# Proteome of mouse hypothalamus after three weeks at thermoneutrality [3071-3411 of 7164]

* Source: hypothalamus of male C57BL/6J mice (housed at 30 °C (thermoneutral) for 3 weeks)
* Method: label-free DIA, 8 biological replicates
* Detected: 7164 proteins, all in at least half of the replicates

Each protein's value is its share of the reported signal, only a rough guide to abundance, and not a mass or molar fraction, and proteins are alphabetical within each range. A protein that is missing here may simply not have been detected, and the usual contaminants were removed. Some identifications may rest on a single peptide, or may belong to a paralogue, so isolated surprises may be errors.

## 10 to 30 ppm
* Aacs
* Abcb1a
* Abce1
* Abhd11
* Abhd6
* Ace
* Acot2
* Adam10
* Adi1
* Adrm1
* Agfg2
* Agpat5
* Aimp2
* Anln
* Ap3b1
* Apool
* Arfgef3
* Arhgap23
* Arhgap26
* Arhgef2
* Arhgef9
* Arih1
* Armt1
* Atpaf1
* Atxn2l
* Bag2
* Bcl2l1
* Bcr
* Bnip3l
* Braf
* Ca14
* Cacnb4
* Camkk1
* Camsap1
* Capn5
* Cav1
* Cbr4
* Ccdc124
* Ccdc22
* Cdh6
* Chmp2a
* Chmp3
* Chmp7
* Ciapin1
* Ckap4
* Clcn3
* Cldnd1
* Clpb
* Cnksr2
* Cntnap4
* Coa6
* Coa7
* Commd2
* Copg1
* Copz1
* Cpm
* Cpox
* Cpsf1
* Crbn
* Crygd/Cryga/Cryge/…
* Cryl1
* Cryzl2
* Csnk1a1
* Cstf2/Cstf2t
* Ctps2
* Ctsl
* Cul4b
* Dcaf12l1
* Dcakd
* Dcun1d3
* Dcx/Dclk1
* Ddhd2
* Ddx19a
* Dek
* Dhrs7
* Dlgap4
* Dnajc19
* Dnajc7
* Doc2a
* Dpp7
* Dzank1
* Ecsit
* Eef1e1
* Efl1
* Eif3m
* Eif4a3
* Eif4g3
* Emc6
* Emc7
* Enpp5
* Entpd5
* Eny2
* Epha4
* Ephb3/Ephb2/Epha4/…
* Ephx2
* Eppk1/Plec
* Eps15
* Eva1a
* Exoc5
* Faf1
* Fam114a2
* Fbxl16
* Fbxl17
* Fbxo7
* Fdx2
* Flii
* Flnb/Flna/Flnc
* Fmo1
* Fxn
* G3bp1
* Gas7
* Gbe1
* Gdpgp1
* Gh1
* Gmppa
* Golga1
* Gpaa1
* Gpc4
* Gpsm1
* Grcc10
* Grin2b
* Grm5
* Gsdme
* Gstt3
* Hcfc1
* Hectd3
* Heph
* Hexa
* Hm13
* Hnrnpul1
* Homer3/Homer2/Homer1
* Hook3
* Hsd11b1
* Hsd17b11
* Hsdl2
* Icam5
* Ildr2
* Isca1
* Isg15
* Itgav
* Itpr2
* Katnal1
* Kcna4
* Kcnip4
* Kcnma1
* Khdrbs2
* Kifap3
* Kyat3
* Lamb1
* Larp1
* Lclat1
* Lims1
* Lrrtm1
* Lsm1
* Lsm14a
* Ly6e
* Lysmd1
* Map2k7
* Map6d1
* Mapk8/Mapk9
* Mapkapk5
* Marchf5
* Mark2
* Miga2
* Mllt11
* Mlycd
* Mmab
* Mrgprb2
* Mrm3
* Mrpl11
* Mrps28
* Mrps9
* Myadm
* Naga
* Necap2
* Nipsnap3b
* Nkain4
* Nlrx1
* Nrp1
* Nt5c3b
* Nudcd2
* Nup54
* Osbpl2
* Oxsm
* Pank4
* Paox
* Pbdc1
* Pdlim5
* Pds5b
* Pdzd8
* Peak1
* Pex19
* Pfkfb2
* Pgam5
* Pgs1
* Phf5a
* Phkb
* Pigs
* Pip4p1
* Pitrm1
* Plcd1
* Plekha6
* Plekhb1
* Plgrkt
* Plppr1
* Plscr3
* Pnkd
* Pnn
* Podxl2
* Poldip2
* Ppat
* Ppp1r12b/Ppp1r12a
* Ppp1r3f
* Ppp1r8
* Ppp2r5a
* Ppp6r1
* Pptc7
* Prodh
* Prp4k
* Prpf6
* Prrc2c
* Prune2
* Psmf1
* Ptcd3
* Ptpmt1
* Ptrh2
* Rabgap1l
* Rabgef1
* Ralbp1
* Ramac
* Rap2c
* Rbm17
* Rbm4b
* Rbmx
* Rcc1
* Rcc2
* Rer1
* Retreg2
* Rftn2
* Rgs20
* Ric8a
* Rimoc1
* Rnf7
* Rnps1
* Rps27l
* Rptor
* Rskr
* RtcA
* Ryr2
* S100a16
* Sart3
* Scoc
* Scrn2
* Sdc4
* Sephs1
* Sez6l
* Sf3a2
* Shfl
* Shoc2
* Shroom2
* Skt
* Slc14a1
* Slc20a1
* Slc27a1
* Slc35g2
* Slc4a3
* Slc7a2
* Slc9a7
* Slitrk5
* Smarca2
* Smarcc2
* Smyd3
* Smyd5
* Snap29
* Snrpa1
* Sos1
* Spag7
* Spg7
* Spire1
* Spock2
* Spon1
* Srp54
* Srp68
* Srp9
* Srpk2
* Srrt
* Srsf6
* Stard10
* Stmn2
* Stom
* Stt3b
* Syt13
* Tacc1
* Tars3
* Tbl1xr1/Tbl1x
* Tcp11l1
* Tdrkh
* Them6
* Thtpa
* Tigar
* Tinagl1
* Tk2
* Tm9sf3
* Tmem165
* Tmem256
* Tmem47
* Tmem9/Tmem9b
* Tmem9b
* Tox4
* Tra2a
* Trpv2
* Tspan3
* Ttn
* Ttyh2
* Txnrd2
* Uba6
* Ube2v2
* Ube4a
* Ubl5
* Ublcp1
* Uck1
* Ufl1
* Ufsp2
* Umps
* Unc13a
* Uprt
* Urod
* Usp15
* Usp32
* Vcam1
* Vps33b
* Vps53
* Wdr44
* Xrn2
* Ylpm1
* Zfyve1
* Zmpste24
* Znrd2
* Zpr1
* Zranb2
* Zyx